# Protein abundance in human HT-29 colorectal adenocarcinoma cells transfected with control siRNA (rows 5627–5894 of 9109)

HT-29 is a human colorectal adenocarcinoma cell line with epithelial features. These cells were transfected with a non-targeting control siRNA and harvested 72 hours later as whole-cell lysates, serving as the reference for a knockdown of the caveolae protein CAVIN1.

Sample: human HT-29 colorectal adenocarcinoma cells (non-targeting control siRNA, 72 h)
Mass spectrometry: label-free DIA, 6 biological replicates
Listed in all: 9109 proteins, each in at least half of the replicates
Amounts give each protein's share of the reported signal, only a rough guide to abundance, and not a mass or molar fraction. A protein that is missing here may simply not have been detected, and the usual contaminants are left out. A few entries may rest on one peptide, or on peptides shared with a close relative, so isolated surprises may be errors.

| Gene | Accession | Name | Share (ppm) |
| --- | --- | --- | --- |
| PTK6 | Q13882 | Protein-tyrosine kinase 6 | 17 |
| NDUFA1 | O15239 | NADH dehydrogenase [ubiquinone] 1 alpha subcomplex subunit 1 | 17 |
| NCOA7 | Q8NI08 | Nuclear receptor coactivator 7 | 17 |
| UNC13D | Q70J99 | Protein unc-13 homolog D | 17 |
| ALG9 | Q9H6U8 | Alpha-1,2-mannosyltransferase ALG9 | 17 |
| ZFYVE16 | Q7Z3T8 | Zinc finger FYVE domain-containing protein 16 | 17 |
| IKBKB | O14920 | Inhibitor of nuclear factor kappa-B kinase subunit beta | 17 |
| RAD51AP1 | Q96B01 | RAD51-associated protein 1 | 17 |
| SWAP70 | Q9UH65 | Switch-associated protein 70 | 17 |
| CHD6 | Q8TD26 | Chromodomain-helicase-DNA-binding protein 6 | 17 |
| PPM1H | Q9ULR3 | Protein phosphatase 1H | 17 |
| MLLT3 | P42568 | Protein AF-9 | 17 |
| NUP42 | O15504 | Nucleoporin NUP42 | 17 |
| BLTP3B | A0JNW5 | Bridge-like lipid transfer protein family member 3B | 17 |
| WDR76 | Q9H967 | WD repeat-containing protein 76 | 17 |
| TMEM222 | Q9H0R3 | Transmembrane protein 222 | 17 |
| INO80C | Q6PI98 | INO80 complex subunit C | 17 |
| IFT88 | Q13099 | Intraflagellar transport protein 88 homolog | 17 |
| STX6 | O43752 | Syntaxin-6 | 17 |
| SLBP | Q14493 | Histone RNA hairpin-binding protein | 17 |
| HUS1 | O60921 | Checkpoint protein HUS1 | 17 |
| EPN2 | O95208 | Epsin-2 | 17 |
| NGEF | Q8N5V2 | Ephexin-1 | 17 |
| SEMA4D | Q92854 | Semaphorin-4D | 17 |
| MGAT4B | Q9UQ53 | Alpha-1,3-mannosyl-glycoprotein 4-beta-N-acetylglucosaminyltransferase B | 17 |
| SLC15A4 | Q8N697 | Solute carrier family 15 member 4 | 17 |
| MX2 | P20592 | Interferon-induced GTP-binding protein Mx2 | 17 |
| APTX | Q7Z2E3 | Aprataxin | 17 |
| CEP97 | Q8IW35 | Centrosomal protein of 97 kDa | 17 |
| PNPLA8 | Q9NP80 | Calcium-independent phospholipase A2-gamma | 17 |
| MTERF1 | Q99551 | Transcription termination factor 1, mitochondrial | 17 |
| ZBTB8OS | Q8IWT0 | Protein archease | 17 |
| KHDC4 | Q7Z7F0 | KH homology domain-containing protein 4 | 17 |
| SIAE | Q9HAT2 | Sialate O-acetylesterase | 17 |
| TYW1 | Q9NV66 | S-adenosyl-L-methionine-dependent tRNA 4-demethylwyosine synthase TYW1 | 17 |
| AP5Z1 | O43299 | AP-5 complex subunit zeta-1 | 17 |
| PITPNC1 | Q9UKF7 | Cytoplasmic phosphatidylinositol transfer protein 1 | 17 |
| TRAPPC13 | A5PLN9 | Trafficking protein particle complex subunit 13 | 17 |
| DDHD2 | O94830 | Triacylglycerol hydrolase DDHD2 | 17 |
| RCCD1 | A6NED2 | RCC1 domain-containing protein 1 | 17 |
| SMPDL3B | Q92485 | Acid sphingomyelinase-like phosphodiesterase 3b | 17 |
| CENPH | Q9H3R5 | Centromere protein H | 17 |
| PTPRH | Q9HD43 | Receptor-type tyrosine-protein phosphatase H | 17 |
| MBLAC2 | Q68D91 | Acyl-coenzyme A thioesterase MBLAC2 | 17 |
| TIMM21 | Q9BVV7 | Mitochondrial import inner membrane translocase subunit Tim21 | 17 |
| CC2D1B | Q5T0F9 | Coiled-coil and C2 domain-containing protein 1B | 17 |
| FAM241A | Q8N8J7 | Uncharacterized protein FAM241A | 17 |
| PGS1 | Q32NB8 | CDP-diacylglycerol--glycerol-3-phosphate 3-phosphatidyltransferase, mitochondrial | 16 |
| SIDT2 | Q8NBJ9 | SID1 transmembrane family member 2 | 16 |
| CXorf38 | Q8TB03 | Uncharacterized protein CXorf38 | 16 |
| WDR41 | Q9HAD4 | WD repeat-containing protein 41 | 16 |
| PHF20L1 | A8MW92 | PHD finger protein 20-like protein 1 | 16 |
| STRN3 | Q13033 | Striatin-3 | 16 |
| NEDD4 | P46934 | E3 ubiquitin-protein ligase NEDD4 | 16 |
| MICALL1 | Q8N3F8 | MICAL-like protein 1 | 16 |
| RBM6 | P78332 | RNA-binding protein 6 | 16 |
| ERCC5 | P28715 | DNA excision repair protein ERCC-5 | 16 |
| NSRP1 | Q9H0G5 | Nuclear speckle splicing regulatory protein 1 | 16 |
| PNKD | Q8N490 | Probable thioesterase PNKD | 16 |
| BAK1 | Q16611 | Bcl-2 homologous antagonist/killer | 16 |
| GRK6 | P43250 | G protein-coupled receptor kinase 6 | 16 |
| ZNF703 | Q9H7S9 | Zinc finger protein 703 | 16 |
| CEP152 | O94986 | Centrosomal protein of 152 kDa | 16 |
| MTX3 | Q5HYI7 | Metaxin-3 | 16 |
| PXDC1 | Q5TGL8 | PX domain-containing protein 1 | 16 |
| ZHX1 | Q9UKY1 | Zinc fingers and homeoboxes protein 1 | 16 |
| MTMR12 | Q9C0I1 | Myotubularin-related protein 12 | 16 |
| SRGAP2 | O75044 | SLIT-ROBO Rho GTPase-activating protein 2 | 16 |
| DHX32 | Q7L7V1 | Putative pre-mRNA-splicing factor ATP-dependent RNA helicase DHX32 | 16 |
| DNAJB14 | Q8TBM8 | DnaJ homolog subfamily B member 14 | 16 |
| RBCK1 | Q9BYM8 | RanBP-type and C3HC4-type zinc finger-containing protein 1 | 16 |
| MAPK9 | P45984 | Mitogen-activated protein kinase 9 | 16 |
| ARHGAP26 | Q9UNA1 | Rho GTPase-activating protein 26 | 16 |
| DRAM2 | Q6UX65 | DNA damage-regulated autophagy modulator protein 2 | 16 |
| FAM3A | P98173 | Protein FAM3A | 16 |
| DGKE | P52429 | Diacylglycerol kinase epsilon | 16 |
| NT5DC3 | Q86UY8 | 5'-nucleotidase domain-containing protein 3 | 16 |
| VWA1 | Q6PCB0 | von Willebrand factor A domain-containing protein 1 | 16 |
| ATP2A3 | Q93084 | Sarcoplasmic/endoplasmic reticulum calcium ATPase 3 | 16 |
| ASRGL1 | Q7L266 | Isoaspartyl peptidase/L-asparaginase | 16 |
| POLG | P54098 | DNA polymerase subunit gamma-1 | 16 |
| CMIP | Q8IY22 | C-Maf-inducing protein | 16 |
| LRRC41 | Q15345 | Leucine-rich repeat-containing protein 41 | 16 |
| CNOT4 | O95628 | CCR4-NOT transcription complex subunit 4 | 16 |
| GTPBP8 | Q8N3Z3 | GTP-binding protein 8 | 16 |
| MBTPS1 | Q14703 | Membrane-bound transcription factor site-1 protease | 16 |
| IFT140 | Q96RY7 | Intraflagellar transport protein 140 homolog | 16 |
| PLEKHB2 | Q96CS7 | Pleckstrin homology domain-containing family B member 2 | 16 |
| CCDC50 | Q8IVM0 | Coiled-coil domain-containing protein 50 | 16 |
| DYNLT2B | Q8WW35 | Dynein light chain Tctex-type protein 2B | 16 |
| PRDM15 | P57071 | PR domain zinc finger protein 15 | 16 |
| NAF1 | Q96HR8 | H/ACA ribonucleoprotein complex non-core subunit NAF1 | 16 |
| JUND | P17535 | Transcription factor JunD | 16 |
| COX16 | Q9P0S2 | Cytochrome c oxidase assembly protein COX16 homolog, mitochondrial | 16 |
| RAB33B | Q9H082 | Ras-related protein Rab-33B | 16 |
| RNF113A | O15541 | E3 ubiquitin-protein ligase RNF113A | 16 |
| SPG11 | Q96JI7 | Spatacsin | 16 |
| PRKCA | P17252 | Protein kinase C alpha type | 16 |
| NHLRC3 | Q5JS37 | NHL repeat-containing protein 3 | 16 |
| RASA4B | C9J798 | Ras GTPase-activating protein 4B | 16 |
| ANAPC16 | Q96DE5 | Anaphase-promoting complex subunit 16 | 16 |
| EEF1AKMT2 | Q5JPI9 | EEF1A lysine methyltransferase 2 | 16 |
| ALKBH6 | Q3KRA9 | Probable RNA/DNA demethylase ALKBH6 | 16 |
| PI4K2B | Q8TCG2 | Phosphatidylinositol 4-kinase type 2-beta | 16 |
| SPRY4 | Q9C004 | Protein sprouty homolog 4 | 16 |
| TMEM126B | Q8IUX1 | Complex I assembly factor TMEM126B, mitochondrial | 16 |
| TNRC6B | Q9UPQ9 | Trinucleotide repeat-containing gene 6B protein | 16 |
| GINS4 | Q9BRT9 | DNA replication complex GINS protein SLD5 | 16 |
| AP4B1 | Q9Y6B7 | AP-4 complex subunit beta-1 | 16 |
| TRMT1L | Q7Z2T5 | tRNA (guanine(27)-N(2))-dimethyltransferase | 16 |
| KIF20B | Q96Q89 | Kinesin-like protein KIF20B | 16 |
| RAD1 | O60671 | Cell cycle checkpoint protein RAD1 | 16 |
| SAMD12 | Q8N8I0 | Sterile alpha motif domain-containing protein 12 | 16 |
| ALPK3 | Q96L96 | Alpha-protein kinase 3 | 16 |
| GBA2 | Q9HCG7 | Non-lysosomal glucosylceramidase | 16 |
| SHANK2 | Q9UPX8 | SH3 and multiple ankyrin repeat domains protein 2 | 16 |
| TBC1D2B | Q9UPU7 | TBC1 domain family member 2B | 16 |
| AFF4 | Q9UHB7 | AF4/FMR2 family member 4 | 16 |
| LIMD1 | Q9UGP4 | LIM domain-containing protein 1 | 16 |
| TTC17 | Q96AE7 | Tetratricopeptide repeat protein 17 | 16 |
| NAGA | P17050 | Alpha-N-acetylgalactosaminidase | 16 |
| TBC1D1 | Q86TI0 | TBC1 domain family member 1 | 16 |
| TCF7 | P36402 | Transcription factor 7 | 16 |
| INTS15 | Q96N11 | Integrator complex subunit 15 | 16 |
| HPS5 | Q9UPZ3 | BLOC-2 complex member HPS5 | 16 |
| ATF2 | P15336 | Cyclic AMP-dependent transcription factor ATF-2 | 16 |
| TOM1L2 | Q6ZVM7 | TOM1-like protein 2 | 16 |
| MCTP2 | Q6DN12 | Multiple C2 and transmembrane domain-containing protein 2 | 16 |
| SPATS2 | Q86XZ4 | Spermatogenesis-associated serine-rich protein 2 | 16 |
| BPHL | Q86WA6 | Serine hydrolase BPHL | 16 |
| WWP2 | O00308 | NEDD4-like E3 ubiquitin-protein ligase WWP2 | 16 |
| SAPCD2 | Q86UD0 | Suppressor APC domain-containing protein 2 | 16 |
| HEATR5A | Q86XA9 | HEAT repeat-containing protein 5A | 16 |
| SLC1A4 | P43007 | Neutral amino acid transporter A | 16 |
| MBP | P02686 | Myelin basic protein | 16 |
| KATNB1 | Q9BVA0 | Katanin p80 WD40 repeat-containing subunit B1 | 16 |
| PLXNB1 | O43157 | Plexin-B1 | 16 |
| MAPKAPK3 | Q16644 | MAP kinase-activated protein kinase 3 | 16 |
| DDA1 | Q9BW61 | DET1- and DDB1-associated protein 1 | 16 |
| G6PC3 | Q9BUM1 | Glucose-6-phosphatase 3 | 16 |
| FN3K | Q9H479 | Fructosamine-3-kinase | 16 |
| RSL24D1 | Q9UHA3 | Probable ribosome biogenesis protein RLP24 | 16 |
| TNRC18 | O15417 | Trinucleotide repeat-containing gene 18 protein | 16 |
| TWSG1 | Q9GZX9 | Twisted gastrulation protein homolog 1 | 16 |
| CYHR1 | Q6ZMK1 | Cysteine and histidine-rich protein 1 | 16 |
| TLE3 | Q04726 | Transducin-like enhancer protein 3 | 16 |
| FANCD2 | Q9BXW9 | Fanconi anemia group D2 protein | 16 |
| CRLF3 | Q8IUI8 | Cytokine receptor-like factor 3 | 16 |
| TMEM68 | Q96MH6 | DGAT1/2-independent enzyme synthesizing storage lipids | 16 |
| PBLD | P30039 | Phenazine biosynthesis-like domain-containing protein | 16 |
| CUEDC2 | Q9H467 | CUE domain-containing protein 2 | 15 |
| THAP12 | O43422 | 52 kDa repressor of the inhibitor of the protein kinase | 15 |
| ANO10 | Q9NW15 | Anoctamin-10 | 15 |
| ZMYND11 | Q15326 | Zinc finger MYND domain-containing protein 11 | 15 |
| ETFDH | Q16134 | Electron transfer flavoprotein-ubiquinone oxidoreductase, mitochondrial | 15 |
| EIF2AK4 | Q9P2K8 | eIF-2-alpha kinase GCN2 | 15 |
| SLC35A1 | P78382 | CMP-sialic acid transporter | 15 |
| FAM114A2 | Q9NRY5 | Protein FAM114A2 | 15 |
| C19orf25 | Q9UFG5 | UPF0449 protein C19orf25 | 15 |
| RBBP8NL | Q8NC74 | RBBP8 N-terminal-like protein | 15 |
| PDCD2 | Q16342 | Programmed cell death protein 2 | 15 |
| COMMD7 | Q86VX2 | COMM domain-containing protein 7 | 15 |
| DMAC1 | Q96GE9 | Distal membrane-arm assembly complex protein 1 | 15 |
| MOSPD2 | Q8NHP6 | Motile sperm domain-containing protein 2 | 15 |
| TAF5L | O75529 | TAF5-like RNA polymerase II p300/CBP-associated factor-associated factor 65 kDa subunit 5L | 15 |
| PARP2 | Q9UGN5 | Poly [ADP-ribose] polymerase 2 | 15 |
| NT5C3B | Q969T7 | 7-methylguanosine phosphate-specific 5'-nucleotidase | 15 |
| USP46 | P62068 | Ubiquitin carboxyl-terminal hydrolase 46 | 15 |
| SELENOS | Q9BQE4 | Selenoprotein S | 15 |
| GPAT4 | Q86UL3 | Glycerol-3-phosphate acyltransferase 4 | 15 |
| FOXP1 | Q9H334 | Forkhead box protein P1 | 15 |
| KIAA1143 | Q96AT1 | Uncharacterized protein KIAA1143 | 15 |
| TUBB1 | Q9H4B7 | Tubulin beta-1 chain | 15 |
| ZNF800 | Q2TB10 | Zinc finger protein 800 | 15 |
| CMTM7 | Q96FZ5 | CKLF-like MARVEL transmembrane domain-containing protein 7 | 15 |
| SGSH | P51688 | N-sulphoglucosamine sulphohydrolase | 15 |
| ZMIZ2 | Q8NF64 | Zinc finger MIZ domain-containing protein 2 | 15 |
| HOXA13 | P31271 | Homeobox protein Hox-A13 | 15 |
| FGD3 | Q5JSP0 | FYVE, RhoGEF and PH domain-containing protein 3 | 15 |
| NOTCH2 | Q04721 | Neurogenic locus notch homolog protein 2 | 15 |
| USP36 | Q9P275 | Ubiquitin carboxyl-terminal hydrolase 36 | 15 |
| KCTD5 | Q9NXV2 | BTB/POZ domain-containing protein KCTD5 | 15 |
| SPICE1 | Q8N0Z3 | Spindle and centriole-associated protein 1 | 15 |
| NRBF2 | Q96F24 | Nuclear receptor-binding factor 2 | 15 |
| POMGNT1 | Q8WZA1 | Protein O-linked-mannose beta-1,2-N-acetylglucosaminyltransferase 1 | 15 |
| ISCA1 | Q9BUE6 | Iron-sulfur cluster assembly 1 homolog, mitochondrial | 15 |
| ATF6B | Q99941 | Cyclic AMP-dependent transcription factor ATF-6 beta | 15 |
| TNS2 | Q63HR2 | Tensin-2 | 15 |
| SLC35F6 | Q8N357 | Solute carrier family 35 member F6 | 15 |
| IFT52 | Q9Y366 | Intraflagellar transport protein 52 homolog | 15 |
| RP9 | Q8TA86 | Retinitis pigmentosa 9 protein | 15 |
| CLN5 | O75503 | Bis(monoacylglycero)phosphate synthase CLN5 | 15 |
| NFKBIE | O00221 | NF-kappa-B inhibitor epsilon | 15 |
| KBTBD2 | Q8IY47 | Kelch repeat and BTB domain-containing protein 2 | 15 |
| TCEA2 | Q15560 | Transcription elongation factor A protein 2 | 15 |
| PTS | Q03393 | 6-pyruvoyl tetrahydrobiopterin synthase | 15 |
| SNIP1 | Q8TAD8 | Smad nuclear-interacting protein 1 | 15 |
| TAF6L | Q9Y6J9 | TAF6-like RNA polymerase II p300/CBP-associated factor-associated factor 65 kDa subunit 6L | 15 |
| KITLG | P21583 | Kit ligand | 15 |
| KDM6A | O15550 | Lysine-specific demethylase 6A | 15 |
| RING1 | Q06587 | E3 ubiquitin-protein ligase RING1 | 15 |
| B3GNT2 | Q9NY97 | N-acetyllactosaminide beta-1,3-N-acetylglucosaminyltransferase 2 | 15 |
| CISD3 | P0C7P0 | CDGSH iron-sulfur domain-containing protein 3, mitochondrial | 15 |
| FAM110A | Q9BQ89 | Protein FAM110A | 15 |
| IFT122 | Q9HBG6 | Intraflagellar transport protein 122 homolog | 15 |
| KDM5C | P41229 | Lysine-specific demethylase 5C | 15 |
| ISG20 | Q96AZ6 | Interferon-stimulated gene 20 kDa protein | 15 |
| FBXO28 | Q9NVF7 | F-box only protein 28 | 15 |
| TMC6 | Q7Z403 | Transmembrane channel-like protein 6 | 15 |
| MTFP1 | Q9UDX5 | Mitochondrial fission process protein 1 | 15 |
| FTL | P02792 | Ferritin light chain | 15 |
| TLCD1 | Q96CP7 | TLC domain-containing protein 1 | 15 |
| PEX5 | P50542 | Peroxisomal targeting signal 1 receptor | 15 |
| CUX2 | O14529 | Homeobox protein cut-like 2 | 15 |
| TSR3 | Q9UJK0 | 18S rRNA aminocarboxypropyltransferase | 15 |
| TBC1D10A | Q9BXI6 | TBC1 domain family member 10A | 15 |
| GMIP | Q9P107 | GEM-interacting protein | 15 |
| HLA-H | P01893 | Putative HLA class I histocompatibility antigen, alpha chain H | 15 |
| FRRS1 | Q6ZNA5 | Ferric-chelate reductase 1 | 15 |
| CDC26 | Q8NHZ8 | Anaphase-promoting complex subunit CDC26 | 15 |
| CUL7 | Q14999 | Cullin-7 | 15 |
| BICD2 | Q8TD16 | Protein bicaudal D homolog 2 | 15 |
| GAN | Q9H2C0 | Gigaxonin | 15 |
| GINS1 | Q14691 | DNA replication complex GINS protein PSF1 | 15 |
| SIPA1L1 | O43166 | Signal-induced proliferation-associated 1-like protein 1 | 15 |
| ELF3 | P78545 | ETS-related transcription factor Elf-3 | 15 |
| C15orf40 | Q8WUR7 | UPF0235 protein C15orf40 | 15 |
| RBIS | Q8N0T1 | Ribosomal biogenesis factor | 15 |
| ATF7 | P17544 | Cyclic AMP-dependent transcription factor ATF-7 | 15 |
| MRPL42 | Q9Y6G3 | Large ribosomal subunit protein mL42 | 15 |
| Mgu | P10746 | Uroporphyrinogen-III synthase | 15 |
| ANAPC5 | Q9UJX4 | Anaphase-promoting complex subunit 5 | 15 |
| FAM133B | Q5BKY9 | Protein FAM133B | 15 |
| ITPKC | Q96DU7 | Inositol-trisphosphate 3-kinase C | 15 |
| GSKIP | Q9P0R6 | GSK3B-interacting protein | 15 |
| COQ7 | Q99807 | NADPH-dependent 3-demethoxyubiquinone 3-hydroxylase, mitochondrial | 15 |
| MTG2 | Q9H4K7 | Mitochondrial ribosome-associated GTPase 2 | 15 |
| ITFG2 | Q969R8 | KICSTOR complex protein ITFG2 | 15 |
| HIVEP1 | P15822 | Zinc finger protein 40 | 15 |
| CHPF2 | Q9P2E5 | Chondroitin sulfate glucuronyltransferase | 15 |
| LRRC8B | Q6P9F7 | Volume-regulated anion channel subunit LRRC8B | 15 |
| DIPK2A | Q8NDZ4 | Divergent protein kinase domain 2A | 15 |
| LGALS7 | P47929 | Galectin-7 | 15 |
| WDFY3 | Q8IZQ1 | WD repeat and FYVE domain-containing protein 3 | 15 |
| PI4KB | Q9UBF8 | Phosphatidylinositol 4-kinase beta | 15 |
| CCDC91 | Q7Z6B0 | Coiled-coil domain-containing protein 91 | 15 |
| PHLDA1 | Q8WV24 | Pleckstrin homology-like domain family A member 1 | 15 |
| CDCA3 | Q99618 | Cell division cycle-associated protein 3 | 15 |
| CDKN2AIPNL | Q96HQ2 | CDKN2AIP N-terminal-like protein | 15 |
| DHX34 | Q14147 | Probable ATP-dependent RNA helicase DHX34 | 15 |
| NHSL1 | Q5SYE7 | NHS-like protein 1 | 15 |
| ADAM17 | P78536 | Disintegrin and metalloproteinase domain-containing protein 17 | 15 |
| CLSTN1 | O94985 | Calsyntenin-1 | 15 |
| MELTF | P08582 | Melanotransferrin | 15 |
| AP1S2 | P56377 | AP-1 complex subunit sigma-2 | 15 |
| MED19 | A0JLT2 | Mediator of RNA polymerase II transcription subunit 19 | 15 |
| KIF7 | Q2M1P5 | Kinesin-like protein KIF7 | 15 |
| C6orf132 | Q5T0Z8 | Uncharacterized protein C6orf132 | 15 |
| AIG1 | Q9NVV5 | Androgen-induced gene 1 protein | 15 |
| SH3PXD2B | A1X283 | SH3 and PX domain-containing protein 2B | 15 |
| PRR14 | Q9BWN1 | Proline-rich protein 14 | 15 |
| NSD3 | Q9BZ95 | Histone-lysine N-methyltransferase NSD3 | 15 |
| MIOS | Q9NXC5 | GATOR2 complex protein MIOS | 15 |
| VMA22 | Q96NT0 | Vacuolar ATPase assembly protein VMA22 | 15 |
| TMTC2 | Q8N394 | Protein O-mannosyl-transferase TMTC2 | 15 |
| GEN1 | Q17RS7 | Flap endonuclease GEN homolog 1 | 15 |
| TECPR1 | Q7Z6L1 | Tectonin beta-propeller repeat-containing protein 1 | 15 |
| FYCO1 | Q9BQS8 | FYVE and coiled-coil domain-containing protein 1 | 15 |